# hsp70.2, Heat shock cognate 70-kd protein, tandem duplicate 2 in Danio rerio

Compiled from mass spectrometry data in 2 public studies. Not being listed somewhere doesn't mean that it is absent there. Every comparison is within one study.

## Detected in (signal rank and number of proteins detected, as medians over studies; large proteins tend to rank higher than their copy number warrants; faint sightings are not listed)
- embryo  #780 of 1500 (1 study)

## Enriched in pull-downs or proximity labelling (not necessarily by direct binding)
- AHA-labeled (4 mM, 48 h) vs unlabeled control — BONCAT (DBCO-agarose click) pull-downs from whole zebrafish larvae — 9.1x (n=3)
- AHA-labeled (12 h, day) vs unlabeled control — BONCAT (DBCO-agarose click) pull-downs from whole zebrafish larvae — quantified only in AHA day (n=3)